**Mus musculus Tatdn1 Deoxyribonuclease TATDN1**

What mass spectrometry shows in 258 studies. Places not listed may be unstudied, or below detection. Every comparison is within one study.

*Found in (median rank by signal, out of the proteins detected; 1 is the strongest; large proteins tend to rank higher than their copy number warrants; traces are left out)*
MIN6 cells — rank 1200 of 8300 (1 study)
saliva — rank 870 of 2700 (1 study)
muscle-tendon junction — rank 1400 of 3400 (1 study)
hepatoma cells — rank 2200 of 8600 (1 study)
C2C12 myotubes — rank 1500 of 3600 (3 studies, 1400 to 2400)
lung fibroblasts — rank 2200 of 7100 (1 study)
lens fiber cells — rank 1200 of 2300 (1 study)
gastrocnemius muscle — rank 1600 of 3800 (4 studies, 1200 to 2000)
rectus femoris muscle — rank 1400 of 2700 (1 study)
ovary — rank 2400 of 6900 (2 studies, 2300 to 2500)
reticulocytes — rank 1300 of 2000 (1 study)
skeletal muscle — rank 1900 of 3700 (10 studies, middle half 1600 to 2100)
tibialis anterior muscle — rank 1600 of 2800 (1 study)
mini-oocytes — rank 2400 of 6000 (1 study)
iKras PDAC cells — rank 2300 of 5100 (1 study)
retina — rank 2800 of 7300 (3 studies, 2500 to 3600)
lung neutrophils — rank 2000 of 3800 (1 study)
pancreatic cancer organoids — rank 2400 of 5100 (1 study)
pancreas — rank 2900 of 7400 (2 studies, 2500 to 3300)
cortical astrocytes — rank 2800 of 6500 (1 study)
heart left ventricle — rank 2200 of 4200 (1 study)
LLC cells — rank 2500 of 5500 (1 study)
quadriceps muscle — rank 2400 of 4700 (2 studies, 2100 to 2600)
cardiomyocytes — rank 2700 of 5800 (2 studies, 2100 to 3200)
B16 cells — rank 2600 of 5600 (1 study)
Hepa 1-6 cells — rank 2800 of 6100 (2 studies, 1500 to 4100)
soleus muscle — rank 2600 of 4800 (5 studies, 1500 to 2800)
podocytes — rank 3200 of 7400 (1 study)
N9 microglia — rank 3000 of 6300 (1 study)
left ventricle — rank 2600 of 4900 (4 studies, 2200 to 2800)
activated CD4+ T cells — rank 2600 of 4800 (1 study)
Th2 cells — rank 3200 of 7200 (1 study)
NSC-34 cells — rank 3000 of 6300 (1 study)
right ventricle — rank 2700 of 4900 (3 studies, 2200 to 2900)
gonadal adipose tissue — rank 3100 of 6400 (1 study)
large intestine — rank 3300 of 7300 (1 study)
brown adipose tissue — rank 3000 of 5600 (6 studies, 2300 to 3800)
diaphragm — rank 3100 of 6100 (1 study)
pluripotent stem cells — rank 3300 of 7000 (1 study)
heart — rank 2800 of 4800 (15 studies, middle half 2300 to 3100)
submandibular gland — rank 2500 of 3900 (1 study)
subcutaneous adipose tissue — rank 3300 of 6200 (2 studies, 2100 to 4400)
CLU177 cells — rank 2700 of 4100 (1 study)
reprogrammed hepatocytes — rank 2600 of 3800 (1 study)
B16-F10 cells — rank 3600 of 7400 (1 study)
tendon — rank 2500 of 3600 (1 study)
natural killer cells — rank 2800 of 4600 (1 study)
liver — rank 3100 of 5700 (49 studies, middle half 2600 to 3400)
stomach — rank 3700 of 7700 (3 studies, 3600 to 4800)
CD8+ T cells — rank 3700 of 7400 (6 studies, 1800 to 4900)
immortalized bone marrow-derived macrophages — rank 2800 of 4400 (1 study)
microglia — rank 3500 of 6700 (4 studies, 2500 to 4800)
kidney — rank 3400 of 6300 (14 studies, middle half 3100 to 3900)
neural progenitor cells — rank 3400 of 6300 (1 study)
blood progenitor cells — rank 4000 of 8300 (1 study)
liver sinusoidal endothelial cells — rank 3500 of 6500 (1 study)
spermatogonia — rank 3400 of 5900 (2 studies, 2600 to 4200)
BV-2 cells — rank 3500 of 6200 (3 studies, 3100 to 3900)
peritoneal macrophages — rank 3600 of 6800 (1 study)
striatum — rank 3500 of 6100 (4 studies, 2500 to 5100)
hepatocytes — rank 3900 of 7700 (2 studies, 3100 to 4700)
IMG microglial cells — rank 3900 of 7700 (2 studies, 3600 to 4200)
pericytes — rank 3200 of 5000 (1 study)
small cell lung cancer cells — rank 3400 of 5700 (1 study)
ML-1 cells — rank 3800 of 7000 (1 study)
left atrium — rank 3400 of 5500 (1 study)
calvarial osteoblasts — rank 3200 of 4800 (1 study)
midbrain — rank 3300 of 5100 (1 study)
pancreatic islets — rank 3900 of 7200 (4 studies, 2700 to 4600)
right atrium — rank 3400 of 5500 (1 study)
NIH-3T3 cells — rank 3500 of 5700 (3 studies, 2500 to 4600)
spleen — rank 4300 of 8300 (5 studies, 4000 to 4500)
neuroblastoma tumor — rank 4300 of 8200 (2 studies, 2300 to 6300)
cerebellum — rank 3700 of 6300 (2 studies, 3300 to 4100)
small intestine — rank 3700 of 6000 (2 studies, 3200 to 4100)
embryonic fibroblasts — rank 3900 of 6900 (8 studies, middle half 3400 to 4300)
cortical neurons — rank 4200 of 7700 (2 studies, 4000 to 4300)
spermatocytes — rank 4000 of 7000 (1 study)
bEnd.3 cells — rank 3500 of 5300 (2 studies, 3200 to 3800)
lymph node T cells — rank 4000 of 7000 (1 study)
epididymal white adipose tissue — rank 3500 of 5500 (4 studies, 2900 to 4500)
pancreatic epithelial cells — rank 3500 of 5400 (1 study)
testis — rank 4500 of 8500 (4 studies, 830 to 5000)
hypothalamus — rank 4000 of 6700 (4 studies, 3700 to 4500)
hippocampus — rank 4100 of 7000 (6 studies, 3700 to 5000)
fibroblasts — rank 4300 of 7900 (1 study)
paw skin — rank 4100 of 6900 (2 studies, 4000 to 4200)
C2C12 cells — rank 3800 of 6100 (2 studies, 3300 to 4400)
gonadal white adipocytes — rank 4400 of 7600 (1 study)
visceral adipose tissue — rank 4700 of 8700 (1 study)
dorsal root ganglion — rank 4700 of 8800 (2 studies, 4500 to 5000)
activated B cells — rank 4400 of 7800 (2 studies, 4200 to 4600)
subcutaneous white adipose tissue — rank 4300 of 7100 (2 studies, 3300 to 5200)
adipose tissue — rank 4100 of 6500 (1 study)
cortex — rank 4200 of 6700 (1 study)
B cells — rank 4300 of 7200 (2 studies, 4200 to 4500)
thoracic aorta — rank 4500 of 7900 (1 study)
cultured microglia — rank 4300 of 7000 (1 study)
Ba/F3 cells — rank 3900 of 5700 (1 study)
pancreatic cancer cells — rank 4400 of 7100 (1 study)
lung — rank 4200 of 6500 (12 studies, middle half 3700 to 4400)
kidney tubules — rank 4200 of 6600 (1 study)
γδT17 cells — rank 4100 of 6100 (1 study)
Th17 cells — rank 4100 of 6000 (1 study)
brain — rank 4600 of 7500 (12 studies, middle half 4000 to 4900)
colon — rank 5200 of 9400 (2 studies, 4500 to 5900)
glomeruli — rank 5300 of 9700 (1 study)
sciatic nerve — rank 4500 of 7100 (2 studies, 4500 to 4600)
round spermatids — rank 4500 of 7000 (1 study)
bone marrow — rank 4700 of 7600 (2 studies, 4100 to 5300)
anterior presomitic mesoderm — rank 4700 of 7500 (1 study)
bone marrow-derived macrophages — rank 4600 of 7200 (2 studies, 4100 to 5100)
T cells — rank 4700 of 7400 (1 study)
colon epithelial cells — rank 4800 of 7700 (1 study)
bone marrow inflammatory monocytes — rank 4500 of 6700 (1 study)
primary neurons — rank 5300 of 9200 (1 study)
hippocampal neurons — rank 4700 of 7300 (2 studies, 4300 to 5100)
intestine — rank 5000 of 8000 (1 study)
mast cells — rank 4600 of 6600 (1 study)
cerebral cortex — rank 4800 of 7000 (5 studies, 3200 to 5100)
embryonic stem cells — rank 4900 of 7200 (5 studies, 1900 to 5600)
posterior presomitic mesoderm — rank 5000 of 7400 (1 study)
kidney glomerulus — rank 5500 of 8800 (1 study)
spinal cord stem cell cultures — rank 5100 of 7700 (1 study)
somites — rank 5100 of 7500 (1 study)
thalamus — rank 5800 of 8800 (1 study)

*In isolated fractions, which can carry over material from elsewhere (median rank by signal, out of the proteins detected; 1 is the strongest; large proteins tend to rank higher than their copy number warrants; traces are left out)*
gastrocnemius muscle, soluble fraction — rank 980 of 4300 (1 study)
lung, extracellular vesicles — rank 1000 of 3600 (1 study)
brain microvessels, microvascular fragments — rank 1800 of 9100 (1 study)

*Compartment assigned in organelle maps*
cytoplasm (UniProt gives nucleus) — liver

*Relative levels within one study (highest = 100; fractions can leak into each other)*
BV-2 cells 100, microglia 90, cultured microglia 34
liver 100, kidney 94, brain 55
skeletal muscle 100, heart 62, gonadal adipose tissue 40, kidney 39, down to spleen 23
fractions of 4T1 cells: motile vesicles 100, small extracellular vesicles 69, large extracellular vesicles 51, blebbisomes 48, down to 2800 g pellet 36

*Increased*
secreted proteins in concentrated culture supernatant of mouse 9091 pancreatic cancer cells | trametinib plus nintedanib (3 days) vs untreated | 1.8× (n=3)
in vitro activated cytotoxic T lymphocytes from mouse, maintained in IL-2 | Usp30 knockout vs wild type, both restimulated with anti-CD3 for 4.5 h | 1.8× (n=4)
in vitro activated cytotoxic T lymphocytes from mouse, maintained in IL-2 | Usp30 knockout vs wild type, both restimulated with anti-CD3 for 4.5 h plus cycloheximide | 1.5× (n=4)
mouse E14Tg2a embryonic stem cells | serum/LIF steady state vs 2iL ground state | quantified only in SL steady state (n=3)
oocyte-like cells (mini-oocytes) induced in culture from mouse embryonic stem cells vs fully grown oocytes collected from ovaries of mice | 4F mini-oocytes (day 21) vs in vivo fully grown oocytes | 11× (n=3)
oocyte-like cells (mini-oocytes) induced in culture from mouse embryonic stem cells vs fully grown oocytes collected from ovaries of mice | 8F mini-oocytes (day 21) vs in vivo fully grown oocytes | 8.9× (n=3)
subcutaneous white adipose tissue of male C57BL/6J mice | cold (5 °C) vs thermoneutral (30 °C), 3 weeks | 1.5× (n=5)

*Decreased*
CD19+ B cells sorted from lymph nodes of adult C57BL/6 mice | LPS and IL-4 (24 h) vs naive | 2.3× (n=3)
B cells purified from lymph nodes of adult C57BL/6 mice | anti-CD40 (40 h) vs naive | 1.7× (n=3)
B cells purified from lymph nodes of adult C57BL/6 mice | anti-CD40 + IL-4 (40 h) vs naive | 1.8× (n=3)
B cells purified from lymph nodes of adult C57BL/6 mice | anti-IgM + anti-CD40 (40 h) vs naive | 1.7× (n=3)
CD8 T cells from spleen of mice | Ant2 knockout vs wild type | quantified only in Wild type (n=5)
intestinal epithelial cells isolated from the colon of mice | wild-type Citrobacter rodentium infection vs uninfected | 2.1× (n=2)
right ventricle of mice | Pkp2 conditional knockout vs control | 1.5× (n=5)

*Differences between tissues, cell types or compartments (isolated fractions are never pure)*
extracellular vesicles from mouse 4T1 breast cancer cells | MoVes vs small EVs | 1.6× higher (n=3)
extracellular vesicles from mouse 4T1 breast cancer cells | MoVes vs large EVs | 1.7× higher (n=3)
Mus musculus | dorsal spinal cord vs dorsal root ganglia | 1.8× higher (n=6)
Mus musculus | kidney vs brain | 1.7× higher (n=2)
Mus musculus | liver vs brain | 1.8× higher (n=2)
mouse neural stem cells | nucleus vs cytosol | 3.8× lower (n=4)